**PE 18:0_24:4**

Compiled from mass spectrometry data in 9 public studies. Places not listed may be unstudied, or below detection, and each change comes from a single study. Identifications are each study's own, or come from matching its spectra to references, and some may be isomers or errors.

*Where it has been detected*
• liver (Mus musculus): 3 studies
• basal ganglia (Mus musculus): 2 studies
• cerebellum (Mus musculus): 2 studies
• cerebral cortex (Mus musculus): 2 studies
• hippocampus (Mus musculus): 2 studies
• hypothalamus (Mus musculus): 2 studies
• medulla (Mus musculus): 2 studies
• midbrain (Mus musculus): 2 studies
• olfactory bulb (Mus musculus): 2 studies
• pons (Mus musculus): 2 studies
• thalamus (Mus musculus): 2 studies
• 1771 cells (Canis lupus familiaris): 1 study
• 17CM98 cells (Canis lupus familiaris): 1 study
• Abram cells (Canis lupus familiaris): 1 study
• Angus cells (Canis lupus familiaris): 1 study
• Bliley cells (Canis lupus familiaris): 1 study
• C2 cells (Canis lupus familiaris): 1 study
• CML10C2 cells (Canis lupus familiaris): 1 study
• CML6M cells (Canis lupus familiaris): 1 study
• CMT12 cells (Canis lupus familiaris): 1 study
• CMT27 cells (Canis lupus familiaris): 1 study
• CTAC cells (Canis lupus familiaris): 1 study
• Cindy-HSA cells (Canis lupus familiaris): 1 study
• D17 cells (Canis lupus familiaris): 1 study
• DH82 cells (Canis lupus familiaris): 1 study
• Den-HSA cells (Canis lupus familiaris): 1 study
• Gracie cells (Canis lupus familiaris): 1 study
• HMPOS cells (Canis lupus familiaris): 1 study
• Kinsey cells (Canis lupus familiaris): 1 study
• McKinley cells (Canis lupus familiaris): 1 study
• Moresco cells (Canis lupus familiaris): 1 study
• Nike cells (Canis lupus familiaris): 1 study
• OS24 cells (Canis lupus familiaris): 1 study
• OSA8 cells (Canis lupus familiaris): 1 study
• PARKS cells (Canis lupus familiaris): 1 study
• SB cells (Canis lupus familiaris): 1 study
• STSA-1 cells (Canis lupus familiaris): 1 study
• Tyler1 cells (Canis lupus familiaris): 1 study
• Tyler2 cells (Canis lupus familiaris): 1 study
• Yamane cells (Canis lupus familiaris): 1 study
• testis (Mus musculus): 1 study
• retina (Mus musculus): 1 study
• lung airways (Mus musculus): 1 study
• liver tumor (Mus musculus): 1 study
• brain (Mus musculus): 1 study

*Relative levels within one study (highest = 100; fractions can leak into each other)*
• Mus musculus: basal ganglia 100, hippocampus 96, hypothalamus 95, medulla 90, down to cerebellum 42

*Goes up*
• house dust mite sensitization vs saline, filtered air, in microdissected lung airways of adult female BALB/c mice: 2x (n=8)
• Fads2 knockout vs wild type, in testis of 8-10 week old male C57BL/6J mice: 2.9x (n=3)

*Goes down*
• 16 weeks vs 3 weeks old, in cerebellum of male and female C57BL/6NCrl mice: 3.7x (n=16)
• 16 weeks vs 3 weeks old, in cerebral cortex of male and female C57BL/6NCrl mice: 2x (n=16)

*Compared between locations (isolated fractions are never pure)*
• cerebellum vs cerebral cortex, both 16 weeks old, in Mus musculus: 5.2x lower (n=16)
• cerebellum vs cerebral cortex, in brain regions of 92-week-old wild-type C57BL/6N mice: 2.3x lower (n=16)